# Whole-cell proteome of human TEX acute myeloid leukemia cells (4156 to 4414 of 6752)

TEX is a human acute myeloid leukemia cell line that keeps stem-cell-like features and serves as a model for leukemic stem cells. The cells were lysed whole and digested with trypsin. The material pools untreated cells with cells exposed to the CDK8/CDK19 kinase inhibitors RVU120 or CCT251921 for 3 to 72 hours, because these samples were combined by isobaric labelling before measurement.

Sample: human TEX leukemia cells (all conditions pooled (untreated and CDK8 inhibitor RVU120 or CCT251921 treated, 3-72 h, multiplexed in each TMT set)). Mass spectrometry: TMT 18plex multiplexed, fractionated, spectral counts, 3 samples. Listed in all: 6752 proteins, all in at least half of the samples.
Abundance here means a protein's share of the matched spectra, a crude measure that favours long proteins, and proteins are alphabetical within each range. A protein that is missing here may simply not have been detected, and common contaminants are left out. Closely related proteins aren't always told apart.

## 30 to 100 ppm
gene	accession	protein_name
ABT1	Q9ULW3	Activator of basal transcription 1
ACYP1	P07311	Acylphosphatase-1
AGO3	Q9H9G7	Protein argonaute-3
AGPAT3	Q9NRZ7	1-acyl-sn-glycerol-3-phosphate acyltransferase gamma
AKAP11	Q9UKA4	A-kinase anchor protein 11
ALG9	Q9H6U8	Alpha-1,2-mannosyltransferase ALG9
ALKBH1	Q13686	Nucleic acid dioxygenase ALKBH1
ANKS1A	Q92625	Ankyrin repeat and SAM domain-containing protein 1A
ANXA2P2/ANXA2	A6NMY6	Putative annexin A2-like protein
AP4B1	Q9Y6B7	AP-4 complex subunit beta-1
APOBEC3A/APOBEC3B	P31941	DNA dC->dU-editing enzyme APOBEC-3A
ARHGAP27	Q6ZUM4	Rho GTPase-activating protein 27
ASDURF	L0R819	ASNSD1 upstream open reading frame protein
ASF1A	Q9Y294	Histone chaperone ASF1A
ATG2A	Q2TAZ0	Autophagy-related protein 2 homolog A
ATP11B	Q9Y2G3	Phospholipid-transporting ATPase IF
ATP13A3	Q9H7F0	Polyamine-transporting ATPase 13A3
ATP1A3	P13637	Sodium/potassium-transporting ATPase subunit alpha-3
ATP1B1	P05026	Sodium/potassium-transporting ATPase subunit beta-1
ATP8A1	Q9Y2Q0	Phospholipid-transporting ATPase IA
ATPAF2	Q8N5M1	ATP synthase mitochondrial F1 complex assembly factor 2
AURKB	Q96GD4	Aurora kinase B
BAG3	O95817	BAG family molecular chaperone regulator 3
BAP1	Q92560	Ubiquitin carboxyl-terminal hydrolase BAP1
BRI3BP	Q8WY22	BRI3-binding protein
BRK1	Q8WUW1	Protein BRICK1
CA8	P35219	Carbonic anhydrase-related protein
CCDC117	Q8IWD4	Coiled-coil domain-containing protein 117
CCDC61	Q9Y6R9	Centrosomal protein CCDC61
CCNT1	O60563	Cyclin-T1
CD36	P16671	Platelet glycoprotein 4
CD96	P40200	T-cell surface protein tactile
CD99	P14209	CD99 antigen
CDCA7	Q9BWT1	Cell division cycle-associated protein 7
CEACAM5/CEACAM6	P06731	Cell adhesion molecule CEACAM5
CFAP20	Q9Y6A4	Cilia- and flagella-associated protein 20
CHD9	Q3L8U1	Chromodomain-helicase-DNA-binding protein 9
CHML	P26374	Rab proteins geranylgeranyltransferase component A 2
CHMP6	Q96FZ7	Charged multivesicular body protein 6
CHURC1	Q8WUH1	Protein Churchill
CIAO2A	Q9H5X1	Cytosolic iron-sulfur assembly component 2A
CIAO3	Q9H6Q4	Cytosolic iron-sulfur assembly component 3
CIB1	Q99828	Calcium and integrin-binding protein 1
CKS1B	P61024	Cyclin-dependent kinases regulatory subunit 1
CLASRP	Q8N2M8	CLK4-associating serine/arginine rich protein
CLK2/CLK4	P49760	Dual specificity protein kinase CLK2
CNOT11	Q9UKZ1	CCR4-NOT transcription complex subunit 11
CNOT2	Q9NZN8	CCR4-NOT transcription complex subunit 2
COA6	Q5JTJ3	Cytochrome c oxidase assembly factor 6 homolog
COASY	Q13057	Bifunctional coenzyme A synthase
COG8	Q96MW5	Conserved oligomeric Golgi complex subunit 8
COQ3	Q9NZJ6	Ubiquinone biosynthesis O-methyltransferase, mitochondrial
COX17	Q14061	Cytochrome c oxidase copper chaperone
CPSF4L/CPSF4	A6NMK7	Putative cleavage and polyadenylation specificity factor subunit 4-like protein
CRACR2A	Q9BSW2	EF-hand calcium-binding domain-containing protein 4B
CRBN	Q96SW2	Protein cereblon
CRYBG1	Q9Y4K1	Beta/gamma crystallin domain-containing protein 1
CTU2	Q2VPK5	Cytoplasmic tRNA 2-thiolation protein 2
CUEDC2	Q9H467	CUE domain-containing protein 2
CWC15	Q9P013	Spliceosome-associated protein CWC15 homolog
CYLD	Q9NQC7	Ubiquitin carboxyl-terminal hydrolase CYLD
DAB2	P98082	Disabled homolog 2
DCAF11	Q8TEB1	DDB1- and CUL4-associated factor 11
DCTD	P32321	Deoxycytidylate deaminase
DDX3Y	O15523	ATP-dependent RNA helicase DDX3Y
DLGAP5	Q15398	Disks large-associated protein 5
DPH1	Q9BZG8	2-(3-amino-3-carboxypropyl)histidine synthase subunit 1
DPH2	Q9BQC3	2-(3-amino-3-carboxypropyl)histidine synthase subunit 2
DTNBP1	Q96EV8	Dysbindin
DUS2	Q9NX74	tRNA-dihydrouridine(20) synthase [NAD(P)+]-like
DVL2	O14641	Segment polarity protein dishevelled homolog DVL-2
DYM	Q7RTS9	Dymeclin
ECE1	P42892	Endothelin-converting enzyme 1
EDRF1	Q3B7T1	Erythroid differentiation-related factor 1
EEF1AKMT2	Q5JPI9	EEF1A lysine methyltransferase 2
EIF4ENIF1	Q9NRA8	Eukaryotic translation initiation factor 4E transporter
EMC7	Q9NPA0	Endoplasmic reticulum membrane protein complex subunit 7
EML1/EML2/EML6	O00423	Echinoderm microtubule-associated protein-like 1
EPX	P11678	Eosinophil peroxidase
ERI1	Q8IV48	3'-5' exoribonuclease 1
EXOSC1	Q9Y3B2	Exosome complex component CSL4
EYA3	Q99504	Protein phosphatase EYA3
FAM210A	Q96ND0	Protein FAM210A
FAS	P25445	Tumor necrosis factor receptor superfamily member 6
FBXO45	P0C2W1	F-box/SPRY domain-containing protein 1
FHL3	Q13643	Four and a half LIM domains protein 3
FIZ1	Q96SL8	Flt3-interacting zinc finger protein 1
FN1	P02751	Fibronectin
FRA10AC1	Q70Z53	Protein FRA10AC1
FYB1	O15117	FYN-binding protein 1
GALNS	P34059	N-acetylgalactosamine-6-sulfatase
GALNT14	Q96FL9	Polypeptide N-acetylgalactosaminyltransferase 14
GDAP1	Q8TB36	Ganglioside-induced differentiation-associated protein 1
GGA2	Q9UJY4	ADP-ribosylation factor-binding protein GGA2
GGPS1	O95749	Geranylgeranyl pyrophosphate synthase
GLCE	O94923	D-glucuronyl C5-epimerase
GLTP	Q9NZD2	Glycolipid transfer protein
GPATCH11	Q8N954	G patch domain-containing protein 11
GRAP/GRAPL	Q13588	GRB2-related adapter protein
HDAC10	Q969S8	Polyamine deacetylase HDAC10
HIF1AN	Q9NWT6	Hypoxia-inducible factor 1-alpha inhibitor
HSCB	Q8IWL3	Iron-sulfur cluster co-chaperone protein HscB
HSPA13	P48723	Heat shock 70 kDa protein 13
HSPA6/HSPA7	P17066	Heat shock 70 kDa protein 6
INTS12	Q96CB8	Integrator complex subunit 12
IRAK4	Q9NWZ3	Interleukin-1 receptor-associated kinase 4
ITPRIP	Q8IWB1	Inositol 1,4,5-trisphosphate receptor-interacting protein
JARID2	Q92833	Protein Jumonji
KBTBD11	O94819	Kelch repeat and BTB domain-containing protein 11
KHDC4	Q7Z7F0	KH homology domain-containing protein 4
KLC2	Q9H0B6	Kinesin light chain 2
KLF13	Q9Y2Y9	Krueppel-like factor 13
KMT2A	Q03164	Histone-lysine N-methyltransferase 2A
KTI12	Q96EK9	Protein KTI12 homolog
LAMTOR3	Q9UHA4	Ragulator complex protein LAMTOR3
LDAH	Q9H6V9	Lipid droplet-associated hydrolase
LIMK1	P53667	LIM domain kinase 1
LMAN2L	Q9H0V9	VIP36-like protein
LMO2	P25791	Rhombotin-2
LONP2	Q86WA8	Lon protease homolog 2, peroxisomal
LPCAT4	Q643R3	Lysophospholipid acyltransferase LPCAT4
LPIN1/LPIN2	Q14693	Phosphatidate phosphatase LPIN1
MAIP1	Q8WWC4	m-AAA protease-interacting protein 1, mitochondrial
MAP4K1	Q92918	Mitogen-activated protein kinase kinase kinase kinase 1
MDP1	Q86V88	Magnesium-dependent phosphatase 1
MED20	Q9H944	Mediator of RNA polymerase II transcription subunit 20
MED22	Q15528	Mediator of RNA polymerase II transcription subunit 22
MED7	O43513	Mediator of RNA polymerase II transcription subunit 7
MEF2A/MEF2C	Q02078	Myocyte-specific enhancer factor 2A
METTL14	Q9HCE5	N(6)-adenosine-methyltransferase non-catalytic subunit METTL14
MFGE8	Q08431	Lactadherin
MGAT3	Q09327	Beta-1,4-mannosyl-glycoprotein 4-beta-N-acetylglucosaminyltransferase
MICU2	Q8IYU8	Calcium uptake protein 2, mitochondrial
MIS18A	Q9NYP9	Protein Mis18-alpha
MOB4	Q9Y3A3	MOB-like protein phocein
MPRIP	Q6WCQ1	Myosin phosphatase Rho-interacting protein
MRPL18	Q9H0U6	Large ribosomal subunit protein uL18m
MRPL2	Q5T653	Large ribosomal subunit protein uL2m
MRPL21	Q7Z2W9	Large ribosomal subunit protein bL21m
MRPL32	Q9BYC8	Large ribosomal subunit protein bL32m
MRPL43	Q8N983	Large ribosomal subunit protein mL43
MRPS21	P82921	Small ribosomal subunit protein bS21m
MTERF3	Q96E29	Transcription termination factor 3, mitochondrial
MTF2	Q9Y483	Metal-response element-binding transcription factor 2
MYEF2	Q9P2K5	Myelin expression factor 2
MYO1E	Q12965	Unconventional myosin-Ie
NAA30	Q147X3	N-alpha-acetyltransferase 30
NAGPA	Q9UK23	N-acetylglucosamine-1-phosphodiester alpha-N-acetylglucosaminidase
NCK2	O43639	Cytoplasmic protein NCK2
NDRG1	Q92597	Protein NDRG1
NDUFA11	Q86Y39	NADH dehydrogenase [ubiquinone] 1 alpha subcomplex subunit 11
NDUFB1	O75438	NADH dehydrogenase [ubiquinone] 1 beta subcomplex subunit 1
NDUFB11	Q9NX14	NADH dehydrogenase [ubiquinone] 1 beta subcomplex subunit 11, mitochondrial
NF1	P21359	Neurofibromin
NKD2	Q969F2	Protein naked cuticle homolog 2
NME4	O00746	Nucleoside diphosphate kinase, mitochondrial
NRF1	Q16656	Nuclear respiratory factor 1
NUBP2	Q9Y5Y2	Cytosolic Fe-S cluster assembly factor NUBP2
NUP58	Q9BVL2	Nucleoporin p58/p45
OFD1	O75665	Centriole and centriolar satellite protein OFD1
ORC2	Q13416	Origin recognition complex subunit 2
OTUD5	Q96G74	OTU domain-containing protein 5
OTULINL	Q9NUU6	Inactive ubiquitin thioesterase OTULINL
PAG1	Q9NWQ8	Phosphoprotein associated with glycosphingolipid-enriched microdomains 1
PAM16	Q9Y3D7	Mitochondrial import inner membrane translocase subunit TIM16
PBX2/PBX4	P40425	Pre-B-cell leukemia transcription factor 2
PDK3	Q15120	[Pyruvate dehydrogenase (acetyl-transferring)] kinase isozyme 3, mitochondrial
PDSS2	Q86YH6	All trans-polyprenyl-diphosphate synthase PDSS2
PHAX	Q9H814	Phosphorylated adapter RNA export protein
PHF10	Q8WUB8	PHD finger protein 10
PHF23	Q9BUL5	PHD finger protein 23
PHF8	Q9UPP1	Histone lysine demethylase PHF8
PIP4K2C	Q8TBX8	Phosphatidylinositol 5-phosphate 4-kinase type-2 gamma
PLEKHO1	Q53GL0	Pleckstrin homology domain-containing family O member 1
PLEKHO2	Q8TD55	Pleckstrin homology domain-containing family O member 2
POFUT2	Q9Y2G5	GDP-fucose protein O-fucosyltransferase 2
POLR1H	Q9P1U0	DNA-directed RNA polymerase I subunit RPA12
POLR2I	P36954	DNA-directed RNA polymerase II subunit RPB9
PPP2R2D	Q66LE6	Serine/threonine-protein phosphatase 2A 55 kDa regulatory subunit B delta isoform
PPP2R5A	Q15172	Serine/threonine-protein phosphatase 2A 56 kDa regulatory subunit alpha isoform
PRF1	P14222	Perforin-1
PRKACB	P22694	cAMP-dependent protein kinase catalytic subunit beta
PSMF1	Q92530	Proteasome inhibitor PI31 subunit
PTDSS2	Q9BVG9	Phosphatidylserine synthase 2
PTPRCAP	Q14761	Protein tyrosine phosphatase receptor type C-associated protein
PYCR3	Q53H96	Pyrroline-5-carboxylate reductase 3
QSER1	Q2KHR3	Glutamine and serine-rich protein 1
RAB11FIP1/RAB11FIP2	Q6WKZ4	Rab11 family-interacting protein 1
RABGGTB	P53611	Geranylgeranyl transferase type-2 subunit beta
RERE	Q9P2R6	Arginine-glutamic acid dipeptide repeats protein
RFK	Q969G6	Riboflavin kinase
RFLNB	Q8N5W9	Refilin-B
RIDA	P52758	2-iminobutanoate/2-iminopropanoate deaminase
RIPK2/CAMK4	O43353	Receptor-interacting serine/threonine-protein kinase 2
RNF113A/RNF113B	O15541	E3 ubiquitin-protein ligase RNF113A
RNF2	Q99496	E3 ubiquitin-protein ligase RING2
RPF2	Q9H7B2	Ribosome production factor 2 homolog
RPS19BP1	Q86WX3	Active regulator of SIRT1
RPUSD3	Q6P087	Mitochondrial mRNA pseudouridine synthase RPUSD3
RSRC2	Q7L4I2	Arginine/serine-rich coiled-coil protein 2
SF3B4	Q15427	Splicing factor 3B subunit 4
SLC16A3	O15427	Monocarboxylate transporter 4
SLC25A15	Q9Y619	Mitochondrial ornithine transporter 1
SLC30A9	Q6PML9	Proton-coupled zinc antiporter SLC30A9, mitochondrial
SLC35A4	L0R6Q1	SLC35A4 upstream open reading frame protein
SLC44A1	Q8WWI5	Choline transporter-like protein 1
SLC4A2	P04920	Anion exchange protein 2
SMAP1	Q8IYB5	Stromal membrane-associated protein 1
SMPDL3B	Q92485	Acid sphingomyelinase-like phosphodiesterase 3b
SNX4	O95219	Sorting nexin-4
SOS2	Q07890	Son of sevenless homolog 2
SPATA20	Q8TB22	Spermatogenesis-associated protein 20
SPC25	Q9HBM1	Kinetochore protein Spc25
SREBF2	Q12772	Sterol regulatory element-binding protein 2
STAM2	O75886	Signal transducing adapter molecule 2
STX6	O43752	Syntaxin-6
SUMO1P1/SUMO1	G2XKQ0	Small ubiquitin-related modifier 5
SURF4	O15260	Surfeit locus protein 4
SURF6	O75683	Surfeit locus protein 6
SYAP1	Q96A49	Synapse-associated protein 1
SYNGR1	O43759	Synaptogyrin-1
SZRD1	Q7Z422	SUZ RNA-binding domain-containing
TAF1/TAF1L	P21675	Transcription initiation factor TFIID subunit 1
TASOR2	Q5VWN6	Protein TASOR 2
TBCC	Q15814	Tubulin-specific chaperone C
TCAF1	Q9Y4C2	TRPM8 channel-associated factor 1
TCF20	Q9UGU0	Transcription factor 20
TGS1	Q96RS0	Trimethylguanosine synthase
TIMM17B	O60830	Mitochondrial import inner membrane translocase subunit Tim17-B
TMEM192	Q8IY95	Transmembrane protein 192
TNFAIP8	O95379	Tumor necrosis factor alpha-induced protein 8
TRABD	Q9H4I3	TraB domain-containing protein
TRAPPC2L	Q9UL33	Trafficking protein particle complex subunit 2-like protein
TRAPPC5	Q8IUR0	Trafficking protein particle complex subunit 5
TRIAP1	O43715	TP53-regulated inhibitor of apoptosis 1
TRMT13	Q9NUP7	tRNA:m(4)X modification enzyme TRM13 homolog
TRUB2	O95900	Pseudouridylate synthase TRUB2, mitochondrial
TSPYL1	Q9H0U9	Testis-specific Y-encoded-like protein 1
TTC17	Q96AE7	Tetratricopeptide repeat protein 17
TTC39C	Q8N584	Tetratricopeptide repeat protein 39C
TTC9	Q92623	Tetratricopeptide repeat protein 9A
TXNDC9	O14530	Thioredoxin domain-containing protein 9
UBAC2	Q8NBM4	Ubiquitin-associated domain-containing protein 2
UBE2D3/UBE2D2	P61077	Ubiquitin-conjugating enzyme E2 D3
UBE2G2	P60604	Ubiquitin-conjugating enzyme E2 G2
UBN1	Q9NPG3	Ubinuclein-1
UBTD2/UBTD1	Q8WUN7	Ubiquitin domain-containing protein 2
USP28	Q96RU2	Ubiquitin carboxyl-terminal hydrolase 28
UXS1	Q8NBZ7	UDP-glucuronic acid decarboxylase 1
VRK2	Q86Y07	Serine/threonine-protein kinase VRK2
WASHC3	Q9Y3C0	WASH complex subunit 3
WDR37	Q9Y2I8	WD repeat-containing protein 37
WDR55	Q9H6Y2	WD repeat-containing protein 55
XIAP	P98170	E3 ubiquitin-protein ligase XIAP
XRCC4	Q13426	DNA repair protein XRCC4
ZFP91	Q96JP5	E3 ubiquitin-protein ligase ZFP91
ZNF362	Q5T0B9	Zinc finger protein 362
ZNF646	O15015	Zinc finger protein 646
ZYG11B	Q9C0D3	Protein zyg-11 homolog B